RBBP7 retinoblastoma binding protein 7 in Equus caballus

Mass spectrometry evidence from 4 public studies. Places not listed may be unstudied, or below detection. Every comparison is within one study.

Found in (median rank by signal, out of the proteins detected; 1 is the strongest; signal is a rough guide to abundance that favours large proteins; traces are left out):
superficial digital flexor tendon	rank 770 of 4600 (1 study)
common digital extensor tendon	rank 720 of 3800 (1 study)
deep digital flexor tendon	rank 790 of 3900 (1 study)
left atrium	rank 1500 of 3100 (3 studies, 860 to 2100)
right atrium	rank 1700 of 3900 (2 studies, 1500 to 1900)
right ventricle	rank 2000 of 4600 (1 study)
left ventricle	rank 1800 of 3600 (2 studies, 1600 to 2000)